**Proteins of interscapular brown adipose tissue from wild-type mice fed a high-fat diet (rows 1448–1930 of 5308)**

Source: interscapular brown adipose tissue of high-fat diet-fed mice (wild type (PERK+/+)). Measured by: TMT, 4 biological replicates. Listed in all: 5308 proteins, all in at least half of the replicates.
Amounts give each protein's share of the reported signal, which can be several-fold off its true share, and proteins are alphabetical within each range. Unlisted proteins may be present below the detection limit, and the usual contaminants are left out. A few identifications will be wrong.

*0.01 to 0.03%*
gene_name	description
9530053A07Rik	E9PVG8_MOUSE Protein 9530053A07Rik
Aacs	Acetoacetyl-CoA synthetase
Aars2	Alanine--tRNA ligase, mitochondrial
Abcb1a	ATP-dependent translocase ABCB1
Abcb6	ATP-binding cassette sub-family B member 6
Abcc4	ATP-binding cassette sub-family C member 4
Abhd14b	E9QN99_MOUSE Alpha/beta hydrolase domain-containing protein 14B
Acsm3	Acyl-coenzyme A synthetase ACSM3, mitochondrial
Acss2	Acetyl-coenzyme A synthetase, cytoplasmic
Acta2	Actin, aortic smooth muscle
Actr3	Actin-related protein 3
Acyp2	Acylphosphatase-2
Adam10	Disintegrin and metalloproteinase domain-containing protein 10
Adam17	Disintegrin and metalloproteinase domain-containing protein 17
Adgre5	Adhesion G protein-coupled receptor E5
Adi1	Acireductone dioxygenase
Adipoq	Adiponectin
Ahsa1	Activator of 90 kDa heat shock protein ATPase homolog 1
Aldh3a2	Aldehyde dehydrogenase family 3 member A2
Aldh3b2	Aldehyde dehydrogenase family 3 member B2
Ano6	Anoctamin-6
Ap3m2	AP-3 complex subunit mu-2
Araf	Serine/threonine-protein kinase A-Raf
Arfgef1	Brefeldin A-inhibited guanine nucleotide-exchange protein 1
Arhgap1	Rho GTPase-activating protein 1
Arhgap5	Rho GTPase-activating protein 5
Arhgdia	Rho GDP-dissociation inhibitor 1
Arhgdib	Rho GDP-dissociation inhibitor 2
Arhgef2	Rho guanine nucleotide exchange factor 2
Arhgef7	Rho guanine nucleotide exchange factor 7
Arl3	ADP-ribosylation factor-like protein 3
Arl8a	ADP-ribosylation factor-like protein 8A
Armc1	Armadillo repeat-containing protein 1
Armt1	Damage-control phosphatase ARMT1
Arpc1a	Actin-related protein 2/3 complex subunit 1A
Asah1	Acid ceramidase
Atp2b1	Plasma membrane calcium-transporting ATPase 1
Atp5mf	ATP synthase F(0) complex subunit f, mitochondrial
Aup1	Lipid droplet-regulating VLDL assembly factor AUP1
Bag1	BAG family molecular chaperone regulator 1
Baz1b	Tyrosine-protein kinase BAZ1B
Bcam	Basal cell adhesion molecule
Becn1	Beclin-1
Bicd2	Protein bicaudal D homolog 2
Birc6	Dual E2 ubiquitin-conjugating enzyme/E3 ubiquitin-protein ligase BIRC6
C1qtnf9	Complement C1q and tumor necrosis factor-related protein 9
Camk2a	Calcium/calmodulin-dependent protein kinase type II subunit alpha
Camsap2	Calmodulin-regulated spectrin-associated protein 2
Capns1	Calpain small subunit 1
Capza1	Q5RKN9_MOUSE Capping protein (Actin filament) muscle Z-line, alpha 1
Cask	Peripheral plasma membrane protein CASK
Caskin2	Caskin-2
Casp8	Caspase-8
Cbr1	Carbonyl reductase [NADPH] 1
Cbr2	Carbonyl reductase [NADPH] 2
Cbr3	Carbonyl reductase [NADPH] 3
Cbr4	3-oxoacyl-[acyl-carrier-protein] reductase
Cc2d1b	Coiled-coil and C2 domain-containing protein 1B
Ccar1	Cell division cycle and apoptosis regulator protein 1
Ccdc22	Coiled-coil domain-containing protein 22
Ccdc51	Mitochondrial potassium channel
Ccdc6	Coiled-coil domain-containing protein 6
Ccdc69	Coiled-coil domain-containing protein 69
Ccdc93	Coiled-coil domain-containing protein 93
Cd74	H-2 class II histocompatibility antigen gamma chain
Cd93	Complement component C1q receptor
Cdc42	Cell division control protein 42 homolog
Cdc42bpa	Serine/threonine-protein kinase MRCK alpha
Cdc5l	Cell division cycle 5-like protein
Cdk11b	Cyclin-dependent kinase 11B
Cdk5	Cyclin-dependent kinase 5
Cfl2	Cofilin-2
Chp1	Calcineurin B homologous protein 1
Cirbp	Cold-inducible RNA-binding protein
Cisd3	CDGSH iron-sulfur domain-containing protein 3, mitochondrial
Ckm	Creatine kinase M-type
Clasp2	CLIP-associating protein 2
Clic4	Chloride intracellular channel protein 4
Clint1	Clathrin interactor 1
Cmbl	Carboxymethylenebutenolidase homolog
Cmtr1	Cap-specific mRNA (nucleoside-2'-O-)-methyltransferase 1
Cnst	Consortin
Coa7	Cytochrome c oxidase assembly factor 7
Col1a1	Collagen alpha-1(I) chain
Commd8	COMM domain-containing protein 8
Comtd1	Catechol O-methyltransferase domain-containing protein 1
Cops7a	COP9 signalosome complex subunit 7a
Coq7	NADPH-dependent 3-demethoxyubiquinone 3-hydroxylase, mitochondrial
Coro1a	Coronin-1A
Coro1b	Coronin-1B
Coro1c	Coronin-1C
Cox15	Heme A synthase COX15
Cox6c	Cytochrome c oxidase subunit 6C
Cox7a2	Cytochrome c oxidase subunit 7A2, mitochondrial
Cox7a2l	Cytochrome c oxidase subunit 7A2-like, mitochondrial
Cpeb3	Cytoplasmic polyadenylation element-binding protein 3
Crkl	Crk-like protein
Cryzl2	Quinone oxidoreductase-like protein 2
Csnk2a1	Casein kinase II subunit alpha
Ctsb	Cathepsin B
Cttn	Src substrate cortactin
Cyb5b	Cytochrome b5 type B
Cyb5r3	NADH-cytochrome b5 reductase 3
Cyria	CYFIP-related Rac1 interactor A
Dazap1	DAZ-associated protein 1
Dcps	m7GpppX diphosphatase
Ddah2	Putative hydrolase DDAH2
Ddi2	Protein DDI1 homolog 2
Ddx23	D3Z0M9_MOUSE MCG18410, isoform CRA_a
Ddx28	Probable ATP-dependent RNA helicase DDX28
Ddx46	Probable ATP-dependent RNA helicase DDX46
Ddx6	Probable ATP-dependent RNA helicase DDX6
Dhrs7b	Dehydrogenase/reductase SDR family member 7B
Dhx36	ATP-dependent DNA/RNA helicase DHX36
Diablo	Diablo IAP-binding mitochondrial protein
Diaph2	Protein diaphanous homolog 2
Dmac2l	ATP synthase subunit s, mitochondrial
Dnajb11	DnaJ homolog subfamily B member 11
Dnajc3	DnaJ homolog subfamily C member 3
Dnm1	Dynamin-1
Dnpep	Aspartyl aminopeptidase
Dpp3	Dipeptidyl peptidase 3
Edc4	Enhancer of mRNA-decapping protein 4
Eef1e1	Eukaryotic translation elongation factor 1 epsilon-1
Eftud2	116 kDa U5 small nuclear ribonucleoprotein component
Eif2a	Eukaryotic translation initiation factor 2A
Eif4h	Eukaryotic translation initiation factor 4H
Elmo1	Engulfment and cell motility protein 1
Emc2	ER membrane protein complex subunit 2
Emc7	Endoplasmic reticulum membrane protein complex subunit 7
Emd	Emerin
Eml1	Echinoderm microtubule-associated protein-like 1
Eml2	Echinoderm microtubule-associated protein-like 2
Entpd5	Ectonucleoside triphosphate diphosphohydrolase 5
Epb42	Protein 4.2
Epn2	Epsin-2
Erbin	Erbin
Esd	S-formylglutathione hydrolase
Exoc6b	Exocyst complex component 6B
Exoc8	Exocyst complex component 8
Fabp5	Fatty acid-binding protein 5
Fadd	FAS-associated death domain protein
Fam114a2	Protein FAM114A2
Fam3c	Protein FAM3C
Farsa	Phenylalanine--tRNA ligase alpha subunit
Farsb	Phenylalanine--tRNA ligase beta subunit
Fbln5	Fibulin-5
Fermt3	Fermitin family homolog 3
Fkbp2	Peptidyl-prolyl cis-trans isomerase FKBP2
Fkbp7	Peptidyl-prolyl cis-trans isomerase FKBP7
Flad1	FAD synthase
Fmnl1	Formin-like protein 1
Foxred1	FAD-dependent oxidoreductase domain-containing protein 1
Fyco1	FYVE and coiled-coil domain-containing protein 1
Gabarapl2	Gamma-aminobutyric acid receptor-associated protein-like 2
Gbp6	L7N1X8_MOUSE Protein Gbp6
Get3	ATPase GET3
Glyr1	D3YYT1_MOUSE Putative oxidoreductase GLYR1
Gm20390	E9PZF0_MOUSE Nucleoside diphosphate kinase
Gm20425	E9Q035_MOUSE Protein Gm20425
Gm2a	Ganglioside GM2 activator
Gmpr	GMP reductase 1
Gnai2	Guanine nucleotide-binding protein G(i) subunit alpha-2
Golph3	Golgi phosphoprotein 3
Gpam	Glycerol-3-phosphate acyltransferase 1, mitochondrial
Gpat3	Glycerol-3-phosphate acyltransferase 3
Grb2	Growth factor receptor-bound protein 2
Grhpr	Glyoxylate reductase/hydroxypyruvate reductase
Gstt1	Glutathione S-transferase theta-1
Gstt2	Glutathione S-transferase theta-2
Guf1	Translation factor Guf1, mitochondrial
Gusb	Beta-glucuronidase
Gys1	Glycogen [starch] synthase, muscle
Hacl1	2-hydroxyacyl-CoA lyase 1
Hbs1l	HBS1-like protein
Hcfc1	Host cell factor 1
Hdac1	Histone deacetylase 1
Hdgf	Hepatoma-derived growth factor
Hexa	Beta-hexosaminidase subunit alpha
Hfe	Hereditary hemochromatosis protein homolog
Hint1	Adenosine 5'-monophosphoramidase HINT1
Hip1r	Huntingtin-interacting protein 1-related protein
Hmga1	High mobility group protein HMG-I/HMG-Y
Hmox2	Heme oxygenase 2
Hnrnpa0	Heterogeneous nuclear ribonucleoprotein A0
Hnrnph1	Heterogeneous nuclear ribonucleoprotein H
Hnrnpl	G5E924_MOUSE Heterogeneous nuclear ribonucleoprotein L
Hook3	Protein Hook homolog 3
Hspa1b	Heat shock 70 kDa protein 1B
Htt	Huntingtin
Iars1	Isoleucine--tRNA ligase, cytoplasmic
Iba57	Iron-sulfur cluster assembly factor IBA57, mitochondrial
Ifi35	Interferon-induced 35 kDa protein homolog
Inppl1	Phosphatidylinositol 3,4,5-trisphosphate 5-phosphatase 2
Ipo7	Importin-7
Ipo9	Importin-9
Iqgap2	Ras GTPase-activating-like protein IQGAP2
Isoc1	Isochorismatase domain-containing protein 1
Isoc2a	Isochorismatase domain-containing protein 2A
Itih1	Inter-alpha-trypsin inhibitor heavy chain H1
Itpa	Inosine triphosphate pyrophosphatase
Jup	Junction plakoglobin
Kdm1a	Lysine-specific histone demethylase 1A
Kif1c	Kinesin-like protein KIF1C
Klhdc7a	Kelch domain-containing protein 7A
Klkb1	Plasma kallikrein
Kng2	Q6S9I0_MOUSE Kng2 protein
Kyat1	Kynurenine--oxoglutarate transaminase 1
L2hgdh	L-2-hydroxyglutarate dehydrogenase, mitochondrial
Lima1	LIM domain and actin-binding protein 1
Limd1	LIM domain-containing protein 1
Lman2	Vesicular integral-membrane protein VIP36
Lonp2	Lon protease homolog 2, peroxisomal
Lpcat3	Lysophospholipid acyltransferase 5
Lrrc40	Leucine-rich repeat-containing protein 40
Lypla1	Acyl-protein thioesterase 1
Lyplal1	E9QLB2_MOUSE Lysophospholipase-like protein 1
Maip1	m-AAA protease-interacting protein 1, mitochondrial
Man2a1	Alpha-mannosidase 2
Man2b1	Lysosomal alpha-mannosidase
Map2k1	Dual specificity mitogen-activated protein kinase kinase 1
Map3k20	Mitogen-activated protein kinase kinase kinase 20
Mapk14	Mitogen-activated protein kinase 14
Mapre1	Microtubule-associated protein RP/EB family member 1
Marcks	Myristoylated alanine-rich C-kinase substrate
Mb	Myoglobin
Mcat	Malonyl-CoA-acyl carrier protein transacylase, mitochondrial
Mcee	Methylmalonyl-CoA epimerase, mitochondrial
Mfge8	Lactadherin
Miga2	Mitoguardin 2
Mink1	Misshapen-like kinase 1
Mix23	Protein MIX23
Mocs1	Molybdenum cofactor biosynthesis protein 1
Mon2	Protein MON2 homolog
Mpc1	Mitochondrial pyruvate carrier 1
Mpc2	Mitochondrial pyruvate carrier 2
Mprip	Myosin phosphatase Rho-interacting protein
Mrpl10	Large ribosomal subunit protein uL10m
Mrpl11	Large ribosomal subunit protein uL11m
Mrpl3	Large ribosomal subunit protein uL3m
Mrpl32	Large ribosomal subunit protein bL32m
Mrpl37	Large ribosomal subunit protein mL37
Mrpl38	Large ribosomal subunit protein mL38
Mrpl50	Large ribosomal subunit protein mL50
Mrps11	Small ribosomal subunit protein uS11m
Mrps18c	Small ribosomal subunit protein bS18m
Mrps23	Small ribosomal subunit protein mS23
Mrps30	Large ribosomal subunit protein mL65
Mta1	Metastasis-associated protein MTA1
Mtdh	Protein LYRIC
Mtnd1	NADH-ubiquinone oxidoreductase chain 1
Mtnd5	NADH-ubiquinone oxidoreductase chain 5
Mycbp2	E3 ubiquitin-protein ligase MYCBP2
Myh3	Myosin-3
Naaa	N-acylethanolamine-hydrolyzing acid amidase
Nadk2	NAD kinase 2, mitochondrial
Nae1	NEDD8-activating enzyme E1 regulatory subunit
Nap1l4	Nucleosome assembly protein 1-like 4
Napa	Alpha-soluble NSF attachment protein
Napepld	N-acyl-phosphatidylethanolamine-hydrolyzing phospholipase D
Nars1	Asparagine--tRNA ligase, cytoplasmic
Naxe	NAD(P)H-hydrate epimerase
Ndufa11	G5E814_MOUSE MCG5603
Ndufaf2	NADH dehydrogenase [ubiquinone] 1 alpha subcomplex assembly factor 2
Ndufaf7	Protein arginine methyltransferase NDUFAF7, mitochondrial
Ndufb3	NADH dehydrogenase [ubiquinone] 1 beta subcomplex subunit 3
Ndufb4	NADH dehydrogenase [ubiquinone] 1 beta subcomplex subunit 4
Ndufb7	NADH dehydrogenase [ubiquinone] 1 beta subcomplex subunit 7
Ndufb8	NADH dehydrogenase [ubiquinone] 1 beta subcomplex subunit 8, mitochondrial
Ndufb9	NADH dehydrogenase [ubiquinone] 1 beta subcomplex subunit 9
Nhlrc2	NHL repeat-containing protein 2
Niban2	Protein Niban 2
Nisch	Nischarin
Nmnat3	Nicotinamide/nicotinic acid mononucleotide adenylyltransferase 3
Nqo2	Ribosyldihydronicotinamide dehydrogenase [quinone]
Nras	GTPase NRas
Nsfl1c	NSFL1 cofactor p47
Nt5c	5'(3')-deoxyribonucleotidase, cytosolic type
Nudc	Nuclear migration protein nudC
Nup133	Nuclear pore complex protein Nup133
Nup155	Nuclear pore complex protein Nup155
Nup214	Nuclear pore complex protein Nup214
Nup93	Nuclear pore complex protein Nup93
Ostf1	Osteoclast-stimulating factor 1
Pank4	4'-phosphopantetheine phosphatase
Pcyt1a	Choline-phosphate cytidylyltransferase A
Pde3b	cGMP-inhibited 3',5'-cyclic phosphodiesterase 3B
Pde8a	High affinity cAMP-specific and IBMX-insensitive 3',5'-cyclic phosphodiesterase 8A
Pdlim7	PDZ and LIM domain protein 7
Pdp2	[Pyruvate dehydrogenase [acetyl-transferring]]-phosphatase 2, mitochondrial
Pds5b	Sister chromatid cohesion protein PDS5 homolog B
Pdxk	Pyridoxal kinase
Pex3	Peroxisomal biogenesis factor 3
Pfas	Phosphoribosylformylglycinamidine synthase
Phb1	Prohibitin 1
Phgdh	D-3-phosphoglycerate dehydrogenase
Phkb	Phosphorylase b kinase regulatory subunit beta
Plcb1	1-phosphatidylinositol 4,5-bisphosphate phosphodiesterase beta-1
Plcg1	1-phosphatidylinositol 4,5-bisphosphate phosphodiesterase gamma-1
Pltp	Phospholipid transfer protein
Plxnd1	Plexin-D1
Pnpla2	Patatin-like phospholipase domain-containing protein 2
Polr2a	DNA-directed RNA polymerase II subunit RPB1
Polr2b	DNA-directed RNA polymerase II subunit RPB2
Ppib	Peptidyl-prolyl cis-trans isomerase B
Ppif	Peptidyl-prolyl cis-trans isomerase F, mitochondrial
Ppm1f	Protein phosphatase 1F
Ppme1	Protein phosphatase methylesterase 1
Ppp1r2	Protein phosphatase inhibitor 2
Ppp1r7	Protein phosphatase 1 regulatory subunit 7
Ppp1r9b	Neurabin-2
Ppp2r5c	Serine/threonine-protein phosphatase 2A 56 kDa regulatory subunit gamma isoform
Ppp2r5e	Serine/threonine-protein phosphatase 2A 56 kDa regulatory subunit epsilon isoform
Ppt1	Palmitoyl-protein thioesterase 1
Preb	Guanine nucleotide-exchange factor SEC12
Prkcsh	Glucosidase 2 subunit beta
Prp4k	Serine/threonine-protein kinase PRP4 homolog
Prpf40a	Pre-mRNA-processing factor 40 homolog A
Prpf6	Pre-mRNA-processing factor 6
Prph	Peripherin
Prrc2a	Protein PRRC2A
Prune1	Exopolyphosphatase PRUNE1
Prxl2b	Prostamide/prostaglandin F synthase
Psma5	Proteasome subunit alpha type-5
Psma7	Proteasome subunit alpha type-7
Psmb6	Proteasome subunit beta type-6
Psmd4	26S proteasome non-ATPase regulatory subunit 4
Psmd5	26S proteasome non-ATPase regulatory subunit 5
Psme2	Proteasome activator complex subunit 2
Pter	N-acetyltaurine hydrolase
Ptpn23	Tyrosine-protein phosphatase non-receptor type 23
Ptprd	Receptor-type tyrosine-protein phosphatase delta
Ptprm	Receptor-type tyrosine-protein phosphatase mu
Pycr2	Pyrroline-5-carboxylate reductase 2
QNG1	Queuosine 5'-phosphate N-glycosylase/hydrolase
Rab10	Ras-related protein Rab-10
Rab12	Ras-related protein Rab-12
Rab14	Ras-related protein Rab-14
Rab1a	Ras-related protein Rab-1A
Rab5b	Ras-related protein Rab-5B
Rabggta	Geranylgeranyl transferase type-2 subunit alpha
Rad23a	UV excision repair protein RAD23 homolog A
Rad23b	UV excision repair protein RAD23 homolog B
Ralgapa1	Ral GTPase-activating protein subunit alpha-1
Raly	RNA-binding protein Raly
Rbm14	RNA-binding protein 14
Rbm39	RNA-binding protein 39
Ripk1	Receptor-interacting serine/threonine-protein kinase 1
Ripor1	Rho family-interacting cell polarization regulator 1
Rmnd1	Required for meiotic nuclear division protein 1 homolog
Rnf123	E3 ubiquitin-protein ligase RNF123
Rpap3	RNA polymerase II-associated protein 3
Rpl14	Large ribosomal subunit protein eL14
Rpl15	Large ribosomal subunit protein eL15
Rpl19	Large ribosomal subunit protein eL19
Rpl27	Large ribosomal subunit protein eL27
Rpl29	Large ribosomal subunit protein eL29
Rpl35a	Large ribosomal subunit protein eL33
Rps10	Small ribosomal subunit protein eS10
Rps15	Small ribosomal subunit protein uS19
Rps19	Small ribosomal subunit protein eS19
Rps6ka3	Ribosomal protein S6 kinase alpha-3
Rragc	Ras-related GTP-binding protein C
S100a10	Protein S100-A10
Samd9l	Sterile alpha motif domain-containing protein 9-like
Sbds	Ribosome maturation protein SBDS
Scamp1	Secretory carrier-associated membrane protein 1
Scn7a	Sodium channel protein type 7 subunit alpha
Scpep1	Retinoid-inducible serine carboxypeptidase
Scrib	Protein scribble homolog
Sec16a	Protein transport protein Sec16A
Sec23b	Protein transport protein Sec23B
Sec23ip	G3X928_MOUSE SEC23-interacting protein
Sec24c	G3X972_MOUSE Protein Sec24c
Sephs2	Selenide, water dikinase 2
Septin8	B7ZC46_MOUSE Septin-8
Serpina1d	Alpha-1-antitrypsin 1-4
Serpinb6b	O08804_MOUSE NK13
Serpinb9	O08797_MOUSE Protein Serpinb9
Serpind1	Heparin cofactor 2
Sfxn1	Sideroflexin-1
Sgcb	Beta-sarcoglycan
Sh3bgrl2	SH3 domain-binding glutamic acid-rich-like protein 2
Sh3gl1	Endophilin-A2
Sh3glb1	Endophilin-B1
Shank3	SH3 and multiple ankyrin repeat domains protein 3
Shroom4	Protein Shroom4
Shtn1	Shootin-1
Sirt2	NAD-dependent protein deacetylase sirtuin-2
Skic8	Superkiller complex protein 8
Skp1	S-phase kinase-associated protein 1
Slc22a3	Solute carrier family 22 member 3
Slc25a11	Mitochondrial 2-oxoglutarate/malate carrier protein
Slc25a46	Mitochondrial outer membrane protein SLC25A46
Slc2a4	Solute carrier family 2, facilitated glucose transporter member 4
Slc3a2	Amino acid transporter heavy chain SLC3A2
Snrnp70	U1 small nuclear ribonucleoprotein 70 kDa
Snta1	Alpha-1-syntrophin
Snx18	Sorting nexin-18
Son	Protein SON
Sorbs3	Vinexin
Sort1	Sortilin
Sowahc	Ankyrin repeat domain-containing protein SOWAHC
Spr	Sepiapterin reductase
Srgap2	SLIT-ROBO Rho GTPase-activating protein 2
Srp54	Signal recognition particle subunit SRP54
Srp68	Signal recognition particle subunit SRP68
Srpra	Signal recognition particle receptor subunit alpha
Ssbp1	Q8R2K3_MOUSE Single-stranded DNA-binding protein
Stab1	G3X973_MOUSE Stabilin 1, isoform CRA_a
Stom	Stomatin
Strap	Serine-threonine kinase receptor-associated protein
Strn3	Striatin-3
Stt3a	Dolichyl-diphosphooligosaccharide--protein glycosyltransferase subunit STT3A
Stx12	Syntaxin-12
Stx18	Syntaxin-18
Stx2	Syntaxin-2
Sult1a1	E9QNL5_MOUSE Sulfotransferase 1A1
Sun1	SUN domain-containing protein 1
Supt16h	FACT complex subunit SPT16
Supt5h	Transcription elongation factor SPT5
Svs6	Seminal vesicle secretory protein 6
Syne1	Nesprin-1
Synm	Synemin
Synpo2	Synaptopodin-2
Taco1	Translational activator of cytochrome c oxidase 1
Tagln2	Transgelin-2
Tbcd	Tubulin-specific chaperone D
Tbl2	Transducin beta-like protein 2
Tcof1	Treacle protein
Tgoln1	Trans-Golgi network integral membrane protein 1
Th	Tyrosine 3-monooxygenase
Thbs1	Q80YQ1_MOUSE Thrombospondin 1
Timm9	Mitochondrial import inner membrane translocase subunit Tim9
Tmcc3	Transmembrane and coiled-coil domain protein 3
Tmed5	Transmembrane emp24 domain-containing protein 5
Tmem143	G3X9F4_MOUSE Transmembrane protein 143
Tmem242	Transmembrane protein 242
Tmlhe	Trimethyllysine dioxygenase, mitochondrial
Tmpo	Lamina-associated polypeptide 2, isoforms beta/delta/epsilon/gamma
Tnpo1	Transportin-1
Tomm22	Mitochondrial import receptor subunit TOM22 homolog
Tomm40	Mitochondrial import receptor subunit TOM40 homolog
Tomm40l	Mitochondrial import receptor subunit TOM40B
Tomm5	Mitochondrial import receptor subunit TOM5 homolog
Tor1aip2	Torsin-1A-interacting protein 2
Tpm3	Tropomyosin alpha-3 chain
Tpp1	Tripeptidyl-peptidase 1
Trappc13	Trafficking protein particle complex subunit 13
Trappc3	Trafficking protein particle complex subunit 3
Trim3	Tripartite motif-containing protein 3
Trim32	E3 ubiquitin-protein ligase TRIM32
Trim67	Tripartite motif-containing protein 67
Trip10	Cdc42-interacting protein 4
Tsfm	Elongation factor Ts, mitochondrial
Tubb6	Tubulin beta-6 chain
Txn	Thioredoxin
U2surp	U2 snRNP-associated SURP motif-containing protein
Uba7	Ubiquitin-like modifier-activating enzyme 7
Ubap2l	Ubiquitin-associated protein 2-like
Ube2v1	Ubiquitin-conjugating enzyme E2 variant 1
Ubfd1	Ubiquitin domain-containing protein UBFD1
Ubl4a	Ubiquitin-like protein 4A
Uchl5	Ubiquitin carboxyl-terminal hydrolase isozyme L5
Ufsp2	Ufm1-specific protease 2
Uqcrh	Cytochrome b-c1 complex subunit 6, mitochondrial
Usp10	Ubiquitin carboxyl-terminal hydrolase 10
Usp24	Ubiquitin carboxyl-terminal hydrolase 24
Usp39	Ubiquitin carboxyl-terminal hydrolase 39
Usp4	Ubiquitin carboxyl-terminal hydrolase 4
Vac14	Protein VAC14 homolog
Vasp	Vasodilator-stimulated phosphoprotein
Vps18	Vacuolar protein sorting-associated protein 18 homolog
Vps45	Vacuolar protein sorting-associated protein 45
Wasf2	Actin-binding protein WASF2
Wdr45	WD repeat domain phosphoinositide-interacting protein 4
Wdr81	WD repeat-containing protein 81
Ywhah	14-3-3 protein eta
Zc3hav1	D3Z5I1_MOUSE Zinc finger CCCH-type antiviral protein 1
Zmpste24	CAAX prenyl protease 1 homolog
Znf638	Zinc finger protein 638
Zyx	Zyxin
Zzef1	Zinc finger ZZ-type and EF-hand domain-containing protein 1